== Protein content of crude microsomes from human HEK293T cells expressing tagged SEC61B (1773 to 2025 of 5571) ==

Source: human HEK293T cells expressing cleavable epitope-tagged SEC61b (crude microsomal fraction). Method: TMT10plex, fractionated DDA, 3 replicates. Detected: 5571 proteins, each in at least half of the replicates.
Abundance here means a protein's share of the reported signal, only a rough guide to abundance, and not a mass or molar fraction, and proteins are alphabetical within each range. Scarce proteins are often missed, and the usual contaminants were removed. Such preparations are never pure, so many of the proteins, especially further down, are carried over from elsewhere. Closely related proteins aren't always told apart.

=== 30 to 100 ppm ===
Acetyl-CoA acetyltransferase, mitochondrial (ACAT1); Disintegrin and metalloproteinase domain-containing protein 10 (ADAM10); Alpha-adducin (ADD1); Adenylosuccinate synthetase isozyme 2 (ADSS2); AFG1-like ATPase (AFG1L); Activator of 90 kDa heat shock protein ATPase homolog 1 (AHSA1); Adenylate kinase 2, mitochondrial (AK2); Aflatoxin B1 aldehyde reductase member 2 (AKR7A2); CD166 antigen (ALCAM); Dolichyl pyrophosphate Glc1Man9GlcNAc2 alpha-1,3-glucosyltransferase (ALG8); Ankyrin repeat and KH domain-containing protein 1 (ANKHD1); Annexin A4 (ANXA4); Apoptosis inhibitor 5 (API5); Adenine phosphoribosyltransferase (APRT); Arginine and glutamate-rich protein 1 (ARGLU1); Rho guanine nucleotide exchange factor 18 (ARHGEF18); ATPase family AAA domain-containing protein 3C (ATAD3C); Autophagy-related protein 9A (ATG9A); Endoplasmic reticulum transmembrane helix translocase (ATP13A1); Sodium/potassium-transporting ATPase subunit beta-1 (ATP1B1); Plasma membrane calcium-transporting ATPase 4 (ATP2B4); ATP synthase peripheral stalk subunit d, mitochondrial (ATP5PD); Renin receptor (ATP6AP2); V-type proton ATPase 116 kDa subunit a 2 (ATP6V0A2); Large proline-rich protein BAG6 (BAG6).
BAR/IMD domain-containing adapter protein 2-like 1 (BAIAP2L1); BRCA2 and CDKN1A-interacting protein (BCCIP); Mitochondrial chaperone BCS1 (BCS1L); Protein bicaudal D homolog 2 (BICD2); Bleomycin hydrolase (BLMH); BolA-like protein 2 (BOLA2); 3'(2'),5'-bisphosphate nucleotidase 1 (BPNT1); BRO1 domain-containing protein BROX (BROX); Caldesmon (CALD1); Chromobox protein homolog 5 (CBX5); Coiled-coil domain-containing protein 186 (CCDC186); CD276 antigen (CD276); Cell division cycle protein 27 homolog (CDC27); Hsp90 co-chaperone Cdc37 (CDC37); Cell division control protein 42 homolog (CDC42); Parafibromin (CDC73); Threonylcarbamoyladenosine tRNA methylthiotransferase (CDKAL1); Cell surface hyaluronidase CEMIP2 (CEMIP2); Centromere-associated protein E (CENPE); Centromere protein F (CENPF); Centrosome-associated protein 350 (CEP350); Craniofacial development protein 1 (CFDP1); Chromodomain-helicase-DNA-binding protein 8 (CHD8); H(+)/Cl(-) exchange transporter 3 (CLCN3); ATP-dependent clpX-like chaperone, mitochondrial (CLPX).
Metal transporter CNNM3 (CNNM3); Protein canopy homolog 3 (CNPY3); Conserved oligomeric Golgi complex subunit 1 (COG1); Collagen alpha-1(VI) chain (COL6A1); Cytochrome c oxidase subunit 5A, mitochondrial (COX5A); Cytochrome c oxidase subunit 5B, mitochondrial (COX5B); Cleavage and polyadenylation specificity factor subunit 2 (CPSF2); Cleavage and polyadenylation specificity factor subunit 7 (CPSF7); Probable serine carboxypeptidase CPVL (CPVL); Cartilage-associated protein (CRTAP); Tyrosine-protein kinase CSK (CSK); Spliceosome-associated protein CWC27 homolog (CWC27); Cytochrome c1, heme protein, mitochondrial (CYC1); CYFIP-related Rac1 interactor B (CYRIB); DDB1- and CUL4-associated factor 13 (DCAF13); DDRGK domain-containing protein 1 (DDRGK1); ATP-dependent RNA helicase DDX51 (DDX51); ATP-dependent RNA helicase DDX55 (DDX55); Protein DEK (DEK); Probable ATP-dependent RNA helicase DHX37 (DHX37); Death-inducer obliterator 1 (DIDO1); Disks large homolog 5 (DLG5); Dystrophin (DMD); DnaJ homolog subfamily B member 1 (DNAJB1); Dystonin (DST).
Enoyl-CoA hydratase, mitochondrial (ECHS1); Proteasome adapter and scaffold protein ECM29 (ECPAS); Eukaryotic translation initiation factor 1A, Y-chromosomal (EIF1AY); Eukaryotic translation initiation factor 3 subunit D (EIF3D); Eukaryotic translation initiation factor 4E transporter (EIF4ENIF1); Endoplasmic reticulum-Golgi intermediate compartment protein 1 (ERGIC1); Endoplasmic reticulum lectin 1 (ERLEC1); RNA-binding protein EWS (EWSR1); Exocyst complex component 6 (EXOC6); Exosome complex component CSL4 (EXOSC1); F-box/WD repeat-containing protein 11 (FBXW11); Four and a half LIM domains protein 1 (FHL1); Protein furry homolog-like (FRYL); Glutamyl-tRNA(Gln) amidotransferase subunit B, mitochondrial (GATB); Putative glutamine amidotransferase-like class 1 domain-containing protein 3B, mitochondrial (GATD3B); Beta-galactosidase (GLB1); Glutaredoxin-3 (GLRX3); Guanine nucleotide-binding protein subunit alpha-13 (GNA13); Guanine nucleotide-binding protein G(o) subunit alpha (GNAO1); N-acetylglucosamine-6-sulfatase (GNS); Golgin subfamily A member 4 (GOLGA4); Golgi-associated PDZ and coiled-coil motif-containing protein (GOPC); G protein-regulated inducer of neurite outgrowth 1 (GPRIN1); GrpE protein homolog 1, mitochondrial (GRPEL1); General transcription factor 3C polypeptide 5 (GTF3C5).
Histidine--tRNA ligase, mitochondrial (HARS2); Host cell factor 2 (HCFC2); Hepatoma-derived growth factor (HDGF); HLA class I histocompatibility antigen, C alpha chain (HLA-C); Hydroxymethylglutaryl-CoA lyase, mitochondrial (HMGCL); Hydroxymethylglutaryl-CoA synthase, cytoplasmic (HMGCS1); High mobility group nucleosome-binding domain-containing protein 5 (HMGN5); 3-hydroxyacyl-CoA dehydrogenase type-2 (HSD17B10); Isocitrate dehydrogenase [NAD] subunit alpha, mitochondrial (IDH3A); Inhibitor of nuclear factor kappa-B kinase-interacting protein (IKBIP); Inner centromere protein (INCENP); Integrator complex subunit 6 (INTS6); Integrator complex subunit 6-like (INTS6L); Integrator complex subunit 7 (INTS7); Junctional adhesion molecule C (JAM3); Kinesin-like protein KIF14 (KIF14); Kinesin heavy chain isoform 5C (KIF5C); Outer kinetochore KNL1 complex subunit KNL1 (KNL1); GTPase KRas (KRAS); Serine beta-lactamase-like protein LACTB, mitochondrial (LACTB); Laminin subunit beta-2 (LAMB2); Ragulator complex protein LAMTOR2 (LAMTOR2); Ragulator complex protein LAMTOR4 (LAMTOR4); VIP36-like protein (LMAN2L); Leucine-rich repeat-containing protein 57 (LRRC57).
Macoilin (MACO1); Methyl-CpG-binding domain protein 3 (MBD3); NAD-dependent malic enzyme, mitochondrial (ME2); Mediator of RNA polymerase II transcription subunit 12 (MED12); Mediator of RNA polymerase II transcription subunit 23 (MED23); eEF1A lysine and N-terminal methyltransferase (METTL13); Alpha-1,3-mannosyl-glycoprotein 2-beta-N-acetylglucosaminyltransferase (MGAT1); Mitochondrial dynamics protein MIEF1 (MIEF1); MAGUK p55 subfamily member 2 (MPP2); Myosin phosphatase Rho-interacting protein (MPRIP); Large ribosomal subunit protein bL12m (MRPL12); Large ribosomal subunit protein uL3m (MRPL3); Large ribosomal subunit protein mL46 (MRPL46); Small ribosomal subunit protein uS15m (MRPS15); Small ribosomal subunit protein mS22 (MRPS22); Microtubule cross-linking factor 2 (MTCL2); Methionine synthase (MTR); Metaxin-1 (MTX1); Unconventional myosin-Id (MYO1D); Nucleosome assembly protein 1-like 4 (NAP1L4); Condensin-2 complex subunit G2 (NCAPG2); Neurochondrin (NCDN); Kinetochore protein NDC80 homolog (NDC80); NK-tumor recognition protein (NKTR); Nuclear ubiquitous casein and cyclin-dependent kinase substrate 1 (NUCKS1).
FMR1-interacting protein NUFIP2 (NUFIP2); Nuclear pore complex protein Nup214 (NUP214); Nucleoporin NUP42 (NUP42); Nuclear pore complex protein Nup88 (NUP88); Nuclear RNA export factor 1 (NXF1); Obscurin-like protein 1 (OBSL1); Ubiquitin thioesterase OTUB1 (OTUB1); cGMP-inhibited 3',5'-cyclic phosphodiesterase 3B (PDE3B); Sister chromatid cohesion protein PDS5 homolog B (PDS5B); Peroxisomal membrane protein PEX16 (PEX16); PHD finger-like domain-containing protein 5A (PHF5A); PH-interacting protein (PHIP); GPI-anchor transamidase component PIGT (PIGT); Phospholipase A-2-activating protein (PLAA); Putative phospholipase B-like 2 (PLBD2); 5'-3' exonuclease PLD3 (PLD3); Serine/threonine-protein kinase PLK1 (PLK1); DNA-directed RNA polymerase I subunit RPA49 (POLR1E); DNA-directed RNA polymerase I subunit RPA43 (POLR1F); Amidophosphoribosyltransferase (PPAT); Peptidyl-prolyl cis-trans isomerase D (PPID); Serine/threonine-protein phosphatase 1 regulatory subunit 10 (PPP1R10); Serine/threonine-protein phosphatase 2A 65 kDa regulatory subunit A beta isoform (PPP2R1B); Serine/threonine-protein phosphatase 4 catalytic subunit (PPP4C); Pre-mRNA-processing factor 39 (PRPF39).
Pre-mRNA-processing factor 40 homolog A (PRPF40A); Protein PRR14L (PRR14L); Protein PRRC2A (PRRC2A); Protein PRRC2B (PRRC2B); Proteasome subunit beta type-3 (PSMB3); Proteasome activator complex subunit 3 (PSME3); Inactive tyrosine-protein kinase 7 (PTK7); Periodic tryptophan protein 1 homolog (PWP1); Glutaminyl-peptide cyclotransferase-like protein (QPCTL); Ras-related protein Rab-39B (RAB39B); Ras-related protein Rap-2b (RAP2B); RNA-binding protein 6 (RBM6); RNA-binding motif protein, X-linked 2 (RBMX2); Receptor expression-enhancing protein 4 (REEP4); Ribosomal protein S6 kinase alpha-2 (RPS6KA2); Sorting and assembly machinery component 50 homolog (SAMM50); Small COPII coat GTPase SAR1A (SAR1A); SR-related and CTD-associated factor 4 (SCAF4); Secretory carrier-associated membrane protein 2 (SCAMP2); Stromal cell-derived factor 2-like protein 1 (SDF2L1); Septin-2 (SEPTIN2); Septin-9 (SEPTIN9); Splicing factor 3B subunit 5 (SF3B5); Endophilin-A2 (SH3GL1); Mitochondrial adenyl nucleotide antiporter SLC25A24 (SLC25A24).
Glucose-6-phosphate exchanger SLC37A4 (SLC37A4); Zinc transporter ZIP10 (SLC39A10); Zinc transporter ZIP6 (SLC39A6); Structural maintenance of chromosomes protein 6 (SMC6); Sterol O-acyltransferase 1 (SOAT1); Superoxide dismutase [Mn], mitochondrial (SOD2); Sperm-associated antigen 5 (SPAG5); Signal recognition particle 9 kDa protein (SRP9); Serine/arginine-rich splicing factor 11 (SRSF11); Small ubiquitin-related modifier 2 (SUMO2); Transcription elongation factor SPT5 (SUPT5H); Sushi domain-containing protein 5 (SUSD5); Serine/threonine-protein kinase TAO1 (TAOK1); Serine/threonine-protein kinase TAO2 (TAOK2); Serine/threonine-protein kinase TAO3 (TAOK3); TAR DNA-binding protein 43 (TARDBP); Tubulin-specific chaperone D (TBCD); Transducin beta-like protein 3 (TBL3); Trans-Golgi network integral membrane protein 2 (TGOLN2); Transmembrane protein 131-like (TMEM131L); Transmembrane protein 205 (TMEM205); Transmembrane protein 245 (TMEM245); Thiol S-methyltransferase TMT1B (TMT1B); 182 kDa tankyrase-1-binding protein (TNKS1BP1); Cellular tumor antigen p53 (TP53).
Tetratricopeptide repeat protein 1 (TTC1); Dual specificity protein kinase TTK (TTK); Gamma-tubulin complex component 2 (TUBGCP2); Thioredoxin domain-containing protein 12 (TXNDC12); Thioredoxin domain-containing protein 9 (TXNDC9); Splicing factor U2AF 35 kDa subunit (U2AF1); Splicing factor U2AF 65 kDa subunit (U2AF2); Ubiquitin-conjugating enzyme E2 L3 (UBE2L3); Putative E3 ubiquitin-protein ligase UBR7 (UBR7); Ubiquitin carboxyl-terminal hydrolase 10 (USP10); Ubiquitin carboxyl-terminal hydrolase 14 (USP14); Ubiquitin carboxyl-terminal hydrolase 39 (USP39); Ubiquitin carboxyl-terminal hydrolase 9Y (USP9Y); rRNA-processing protein UTP23 homolog (UTP23); Vacuolar ATPase assembly integral membrane protein VMA21 (VMA21); Vacuolar protein sorting-associated protein 26A (VPS26A); Actin-binding protein WASF2 (WASF2); WW domain-binding protein 4 (WBP4); WD repeat-containing protein 46 (WDR46); WD repeat-containing protein 48 (WDR48); Tyrosine--tRNA ligase, mitochondrial (YARS2); YEATS domain-containing protein 2 (YEATS2); Synaptobrevin homolog YKT6 (YKT6); 3'-5' RNA helicase YTHDC2 (YTHDC2); Zinc finger CCHC domain-containing protein 7 (ZCCHC7).
Zinc finger CCHC-type and RNA-binding motif-containing protein 1 (ZCRB1); Zinc finger homeobox protein 4 (ZFHX4); Zinc finger protein 106 (ZNF106).